== Haloferax volcanii dapD – 2,3,4,5-tetrahydropyridine-2,6-dicarboxylate N-succinyltransferase [HVO_1099] ==

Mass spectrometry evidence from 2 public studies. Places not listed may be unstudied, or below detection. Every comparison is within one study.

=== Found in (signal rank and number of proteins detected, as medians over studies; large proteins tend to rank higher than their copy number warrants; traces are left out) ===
cultured cells: rank 700 of 2200 (1 study)

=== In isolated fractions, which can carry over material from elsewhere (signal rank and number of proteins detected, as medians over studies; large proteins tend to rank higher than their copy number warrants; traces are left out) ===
cultured cells, soluble fraction: rank 180 of 2200 (1 study)
cultured cells, membranes: rank 420 of 2200 (1 study)